== Saccharomyces cerevisiae TSR2 (Pre-rRNA-processing protein TSR2) ==

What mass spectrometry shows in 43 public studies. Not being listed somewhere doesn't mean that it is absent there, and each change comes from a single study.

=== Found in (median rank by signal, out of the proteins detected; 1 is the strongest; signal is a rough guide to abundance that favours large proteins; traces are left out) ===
cultured cells  no. 1900 of 3700 (39 studies, middle half 1500 to 2000)

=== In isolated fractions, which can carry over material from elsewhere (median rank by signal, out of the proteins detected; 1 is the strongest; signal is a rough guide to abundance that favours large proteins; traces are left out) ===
cultured cells, nucleus  no. 790 of 3300 (1 study)

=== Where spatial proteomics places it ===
nucleus  yeast cells

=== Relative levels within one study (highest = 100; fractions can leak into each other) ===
fractions of cultured cells: cytosol 100, 24,000 g pellet 30, 78,000 g pellet 26, 1,000 g pellet 24, down to 6,000 g pellet 11

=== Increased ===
Zeocin vs untreated, in wild-type cells, in chromatin fraction of alpha-factor G1-arrested Saccharomyces cerevisiae cells: 1.4x (n=3)
2 h recovery vs YPE growth, wild type, in Saccharomyces cerevisiae cells: 2.1x (n=3)
desiccated and rehydrated soluble fraction vs total lysate, in clarified lysate of Saccharomyces cerevisiae BY4742 cells from log-phase culture: 1.6x (n=3)

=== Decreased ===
tunicamycin (4 h) vs untreated, in wild-type Saccharomyces cerevisiae cells grown in SCD medium: 2.4x (n=4)
tunicamycin (4 h) vs untreated, in rpn4 deletion cells, in wild-type Saccharomyces cerevisiae cells grown in SCD medium: 1.7x (n=4)
37 °C for 30 min then recovery at 25 °C vs 25 °C, in soluble fraction of Saccharomyces cerevisiae cultures: 5x (n=3)
46 °C for 30 min vs 25 °C, in soluble fraction of Saccharomyces cerevisiae cultures: quantified only in 25 °C (n=3)
Hsf1 depletion with Msn2/Msn4 deletion vs wild type, at 42 °C for 60 min, in Saccharomyces cerevisiae cells: 3x (n=3)